## FASN (Fatty acid synthase) in Canis lupus

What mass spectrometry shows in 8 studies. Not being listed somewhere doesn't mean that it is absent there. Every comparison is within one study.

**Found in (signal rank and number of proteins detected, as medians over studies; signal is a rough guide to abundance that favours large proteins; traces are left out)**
mammary tumor	no. 93 of 2000 (1 study)
MDCK cells (Canis lupus familiaris with Influenza A virus)	no. 96 of 1300 (1 study)
SI-6 cells (Canis lupus familiaris with Influenza A virus)	no. 98 of 1300 (1 study)
endothelial colony-forming cells	no. 770 of 7200 (1 study)

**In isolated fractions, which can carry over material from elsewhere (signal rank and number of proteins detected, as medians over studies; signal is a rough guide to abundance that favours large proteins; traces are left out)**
dog uterine stromal cells, extracellular vesicles	no. 93 of 2200 (1 study)
MDCK cells, extracellular vesicles	no. 66 of 680 (2 studies, 60 to 71)
distal colon, mucus	no. 780 of 3600 (1 study)
proximal colon, mucus	no. 800 of 3200 (1 study)
ileum, mucus	no. 820 of 3100 (1 study)

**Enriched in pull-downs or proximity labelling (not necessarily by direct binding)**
OSBP-TurboID vs wild-type cells without TurboID — streptavidin pull-downs from canine MDCK cells stably expressing OSBP-TurboID-HA vs streptavidin pull-downs from wild-type canine MDCK cells without TurboID — 2.7× (n=3)